## FA 14:0;O

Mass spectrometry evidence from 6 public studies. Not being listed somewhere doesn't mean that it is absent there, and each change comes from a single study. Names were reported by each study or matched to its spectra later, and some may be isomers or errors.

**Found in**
- blood serum (Homo sapiens) — 3 studies
- blood plasma (Homo sapiens) — 1 study
- lung (Mus musculus) — 1 study
- lung (Mus musculus with Mycobacterium tuberculosis) — 1 study
- blood plasma (Rattus norvegicus) — 1 study
- hippocampus (Rattus norvegicus) — 1 study
- lung (Rattus norvegicus) — 1 study
- liver (Rattus norvegicus) — 1 study
- brown adipose tissue (Rattus norvegicus) — 1 study
- white adipose tissue (Rattus norvegicus) — 1 study
- kidney (Rattus norvegicus) — 1 study
- heart (Rattus norvegicus) — 1 study